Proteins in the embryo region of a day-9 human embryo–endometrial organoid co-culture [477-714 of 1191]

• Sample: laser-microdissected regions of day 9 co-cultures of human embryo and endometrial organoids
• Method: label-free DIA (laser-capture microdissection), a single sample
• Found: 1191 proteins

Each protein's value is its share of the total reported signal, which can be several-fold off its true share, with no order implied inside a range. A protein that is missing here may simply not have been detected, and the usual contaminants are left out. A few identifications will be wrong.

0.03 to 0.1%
ABCE1 (ATP-binding cassette sub-family E member 1); ABCF1 (ATP-binding cassette sub-family F member 1); ACADVL (Very long-chain specific acyl-CoA dehydrogenase, mitochondrial); ACIN1 (Apoptotic chromatin condensation inducer in the nucleus); ACLY (ATP-citrate synthase); ACTR3 (Actin-related protein 3); AGFG1 (Arf-GAP domain and FG repeat-containing protein 1); AHSA1 (Activator of 90 kDa heat shock protein ATPase homolog 1); ANP32B (Acidic leucine-rich nuclear phosphoprotein 32 family member B); ANXA4 (Annexin A4); ANXA6 (Annexin A6); AP2B1 (AP-2 complex subunit beta); APCS (Serum amyloid P-component); API5 (Apoptosis inhibitor 5); ARCN1 (Coatomer subunit delta); ARF5 (ADP-ribosylation factor 5); ATP6V1B2 (V-type proton ATPase subunit B, brain isoform); ATXN2L (Ataxin-2-like protein); BCAT1 (Branched-chain-amino-acid aminotransferase, cytosolic); CAD (Multifunctional protein CAD); CALD1 (Caldesmon); CAND1 (Cullin-associated NEDD8-dissociated protein 1); CAP1 (Adenylyl cyclase-associated protein 1); CAT (Catalase); CD151 (CD151 antigen); CD55 (Complement decay-accelerating factor).
CD9 (CD9 antigen); CDC42 (Cell division control protein 42 homolog); CLIC4 (Chloride intracellular channel protein 4); COL1A2 (Collagen alpha-2(I) chain); COLGALT1 (Procollagen galactosyltransferase 1); COPA (Coatomer subunit alpha); COPG1 (Coatomer subunit gamma-1); CORO1B (Coronin-1B); COX4I1 (Cytochrome c oxidase subunit 4 isoform 1, mitochondrial); CPOX (Oxygen-dependent coproporphyrinogen-III oxidase, mitochondrial); CTBP2 (C-terminal-binding protein 2); DCTN2 (Dynactin subunit 2); DDB1 (DNA damage-binding protein 1); DDX5 (Probable ATP-dependent RNA helicase DDX5); DLST (Dihydrolipoyllysine-residue succinyltransferase component of 2-oxoglutarate dehydrogenase complex, mitochondrial); DNAJB1 (DnaJ homolog subfamily B member 1); DSC2 (Desmocollin-2); DSTN (Destrin); DYNC1I2 (Cytoplasmic dynein 1 intermediate chain 2); ECM1 (Extracellular matrix protein 1); EDC4 (Enhancer of mRNA-decapping protein 4); EFTUD2 (116 kDa U5 small nuclear ribonucleoprotein component); EIF3CL/EIF3C (Eukaryotic translation initiation factor 3 subunit C-like protein); EIF3I (Eukaryotic translation initiation factor 3 subunit I); EIF3L (Eukaryotic translation initiation factor 3 subunit L); EIF4H (Eukaryotic translation initiation factor 4H).
EPPK1 (Epiplakin); ERO1A (ERO1-like protein alpha); ERP44 (Endoplasmic reticulum resident protein 44); FDPS (Farnesyl pyrophosphate synthase); FUBP1 (Far upstream element-binding protein 1); FUBP3 (Far upstream element-binding protein 3); FXR1 (RNA-binding protein FXR1); GDI2 (Rab GDP dissociation inhibitor beta); GFPT1 (Glutamine--fructose-6-phosphate aminotransferase [isomerizing] 1); GOLGA3 (Golgin subfamily A member 3); GRB2 (Growth factor receptor-bound protein 2); GSK3B (Glycogen synthase kinase-3 beta); GSR (Glutathione reductase, mitochondrial); GSTO1 (Glutathione S-transferase omega-1); HACD3 (Very-long-chain (3R)-3-hydroxyacyl-CoA dehydratase 3); HARS1 (Histidine--tRNA ligase, cytoplasmic); HDAC2 (Histone deacetylase 2); HM13 (Signal peptide peptidase); HSPH1 (Heat shock protein 105 kDa); HYOU1 (Hypoxia up-regulated protein 1); IARS1 (Isoleucine--tRNA ligase, cytoplasmic); KPNA6 (Importin subunit alpha-7); LIMA1 (LIM domain and actin-binding protein 1); LIN28A (Protein lin-28 homolog A); LRPAP1 (Alpha-2-macroglobulin receptor-associated protein); LRPPRC (Leucine-rich PPR motif-containing protein, mitochondrial).
LUC7L2 (Putative RNA-binding protein Luc7-like 2); LYZ (Lysozyme C); MCM7 (DNA replication licensing factor MCM7); MDH1 (Malate dehydrogenase, cytoplasmic); MMP14 (Matrix metalloproteinase-14); MUC1 (Mucin-1); MYBBP1A (Myb-binding protein 1A); MYH14 (Myosin-14); MYO1C (Unconventional myosin-Ic); NAA15 (N-alpha-acetyltransferase 15, NatA auxiliary subunit); NAMPT (Nicotinamide phosphoribosyltransferase); NARS1 (Asparagine--tRNA ligase, cytoplasmic); NASP (Nuclear autoantigenic sperm protein); NHERF1 (Na(+)/H(+) exchange regulatory cofactor NHE-RF1); NLRP5 (NACHT, LRR and PYD domains-containing protein 5); NNMT (Nicotinamide N-methyltransferase); NOP58 (Nucleolar protein 58); NSF (Vesicle-fusing ATPase); NSUN2 (RNA cytosine C(5)-methyltransferase NSUN2); NUDC (Nuclear migration protein nudC); PABPC4 (Polyadenylate-binding protein 4); PAIP1 (Polyadenylate-binding protein-interacting protein 1); PDCD10 (Programmed cell death protein 10); PDCD11 (Protein RRP5 homolog); PEBP1 (Phosphatidylethanolamine-binding protein 1); PGD (6-phosphogluconate dehydrogenase, decarboxylating).
PHB2 (Prohibitin-2); PICALM (Phosphatidylinositol-binding clathrin assembly protein); PKP3 (Plakophilin-3); PLEKHF1 (Pleckstrin homology domain-containing family F member 1); PLIN2 (Perilipin-2); PPP1CB (Serine/threonine-protein phosphatase PP1-beta catalytic subunit); PRMT5 (Protein arginine N-methyltransferase 5); PRPF19 (Pre-mRNA-processing factor 19); PRRC2C (Protein PRRC2C); PSMB1 (Proteasome subunit beta type-1); PSMB3 (Proteasome subunit beta type-3); PSMB5 (Proteasome subunit beta type-5); PSMC6 (26S proteasome regulatory subunit 10B); PSMD12 (26S proteasome non-ATPase regulatory subunit 12); RAC1 (Ras-related C3 botulinum toxin substrate 1); RAD23B (UV excision repair protein RAD23 homolog B); RANBP1 (Ran-specific GTPase-activating protein); RANGAP1 (Ran GTPase-activating protein 1); RAP1B/RAP1A (Ras-related protein Rap-1b); RBM8A (RNA-binding protein 8A); RBMX (RNA-binding motif protein, X chromosome); RPL29 (Large ribosomal subunit protein eL29); RRBP1 (Ribosome-binding protein 1); RTCB (RNA-splicing ligase RtcB homolog); S100A9 (Protein S100-A9); SAR1A (Small COPII coat GTPase SAR1A).
SARNP (SAP domain-containing ribonucleoprotein); SEC22B (Vesicle-trafficking protein SEC22b); SEC61A1 (Protein transport protein Sec61 subunit alpha isoform 1); SERPINH1 (Serpin H1); SF3B3 (Splicing factor 3B subunit 3); SLC25A1 (Tricarboxylate transport protein, mitochondrial); SLC25A3 (Solute carrier family 25 member 3); SRM (Spermidine synthase); SRP68 (Signal recognition particle subunit SRP68); SRRT (Serrate RNA effector molecule homolog); SSR4 (Translocon-associated protein subunit delta); ST13P4 (Putative protein FAM10A4); STT3A (Dolichyl-diphosphooligosaccharide--protein glycosyltransferase subunit STT3A); TARDBP (TAR DNA-binding protein 43); TARS1 (Threonine--tRNA ligase 1, cytoplasmic); TCERG1 (Transcription elongation regulator 1); TECR (Very-long-chain enoyl-CoA reductase); TES (Testin); TJP2 (Tight junction protein 2); TLN1 (Talin-1); TMEM109 (Voltage-gated monoatomic cation channel TMEM109); TMPO (Lamina-associated polypeptide 2, isoforms beta/gamma); TNPO1 (Transportin-1); TXNRD1 (Thioredoxin reductase 1, cytoplasmic); U2SURP (U2 snRNP-associated SURP motif-containing protein); UBE2L3 (Ubiquitin-conjugating enzyme E2 L3).
VARS1 (Valine--tRNA ligase); VPS26A (Vacuolar protein sorting-associated protein 26A); VPS29 (Vacuolar protein sorting-associated protein 29); VPS4A (Vacuolar protein sorting-associated protein 4A); WDR77 (Methylosome protein WDR77).

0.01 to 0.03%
AGR2 (Anterior gradient protein 2 homolog); AP1B1 (AP-1 complex subunit beta-1); AP2A1 (AP-2 complex subunit alpha-1); ATP6V1A (V-type proton ATPase catalytic subunit A); CDH1 (Cadherin-1); CDK1 (Cyclin-dependent kinase 1); CKB (Creatine kinase B-type); CNN2 (Calponin-2); CPNE1 (Copine-1); CTPS1 (CTP synthase 1); DDX47 (Probable ATP-dependent RNA helicase DDX47); DHCR7 (7-dehydrocholesterol reductase); EFHD2 (EF-hand domain-containing protein D2); EIF3F (Eukaryotic translation initiation factor 3 subunit F); EIF4A2 (Eukaryotic initiation factor 4A-II); EIF4E (Eukaryotic translation initiation factor 4E); EIF5 (Eukaryotic translation initiation factor 5); EIF5B (Eukaryotic translation initiation factor 5B); ELOC (Elongin-C); EMD (Emerin); EPS8L2 (Epidermal growth factor receptor kinase substrate 8-like protein 2); FABP5 (Fatty acid-binding protein 5); FAM162A (Protein FAM162A); GET3 (ATPase GET3); GMPS (GMP synthase [glutamine-hydrolyzing]).
H1-0 (Histone H1.0); HNRNPDL (Heterogeneous nuclear ribonucleoprotein D-like); IGF2BP3 (Insulin-like growth factor 2 mRNA-binding protein 3); KTN1 (Kinectin); LSM12 (Protein LSM12); MAGOH/MAGOHB (Protein mago nashi homolog); MAP4 (Microtubule-associated protein 4); MTA2 (Metastasis-associated protein MTA2); MTREX (Exosome RNA helicase MTR4); NAP1L4 (Nucleosome assembly protein 1-like 4); NDUFS1 (NADH-ubiquinone oxidoreductase 75 kDa subunit, mitochondrial); NECTIN2 (Nectin-2); NIBAN2 (Protein Niban 2); NOLC1 (Nucleolar and coiled-body phosphoprotein 1); NUP93 (Nuclear pore complex protein Nup93); OLA1 (Obg-like ATPase 1); OXSR1 (Serine/threonine-protein kinase OSR1); PARP1 (Poly [ADP-ribose] polymerase 1); PCMT1 (Protein-L-isoaspartate(D-aspartate) O-methyltransferase); PCYOX1 (Prenylcysteine oxidase 1); PGM1 (Phosphoglucomutase-1); PGRMC2 (Membrane-associated progesterone receptor component 2); PON1 (Serum paraoxonase/arylesterase 1); PPM1B (Protein phosphatase 1B); PSMA3 (Proteasome subunit alpha type-3).
PTBP3 (Polypyrimidine tract-binding protein 3); PTPRF (Receptor-type tyrosine-protein phosphatase F); QARS1 (Glutamine--tRNA ligase); RAB18 (Ras-related protein Rab-18); RALY (RNA-binding protein Raly); RNH1 (Ribonuclease inhibitor); RTRAF (RNA transcription, translation and transport factor protein); SEPTIN11 (Septin-11); SEPTIN2 (Septin-2); SFXN1 (Sideroflexin-1); SH3GL1 (Endophilin-A2); SMARCA5/SMARCA1 (SWI/SNF-related matrix-associated actin-dependent regulator of chromatin subfamily A member 5); SMS (Spermine synthase); SNRNP200 (U5 small nuclear ribonucleoprotein 200 kDa helicase); SRP72 (Signal recognition particle subunit SRP72); SRPRA (Signal recognition particle receptor subunit alpha); SSRP1 (FACT complex subunit SSRP1); STRAP (Serine-threonine kinase receptor-associated protein); SUGT1 (Protein SGT1 homolog); SUPT16H (FACT complex subunit SPT16); TMED5 (Transmembrane emp24 domain-containing protein 5); TPR (Nucleoprotein TPR); TRIP10 (Cdc42-interacting protein 4); TXNDC5 (Thioredoxin domain-containing protein 5); UBA1 (Ubiquitin-like modifier-activating enzyme 1).
UBE2M (NEDD8-conjugating enzyme Ubc12); XPO1 (Exportin-1).